# TSPAN19 Tetraspanin-19 in Homo sapiens [P0C672]

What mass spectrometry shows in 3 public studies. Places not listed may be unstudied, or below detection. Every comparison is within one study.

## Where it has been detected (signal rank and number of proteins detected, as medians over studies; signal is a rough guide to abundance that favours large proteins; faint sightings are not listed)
  nasal epithelium ALI culture: rank 2400 of 4300 (1 study)
  nasal epithelium ALI culture (Homo sapiens with Severe acute respiratory syndrome coronavirus 2): rank 2500 of 4300 (1 study)

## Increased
  term vs second trimester gestation — extracellular vesicles isolated from human amniotic fluid — 3.9× (n=6)

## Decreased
  IFN-γ (24 h) vs no IFN-γ, both with negative control siRNA — human NCI-H1944 lung adenocarcinoma cells — 1.3× (n=3)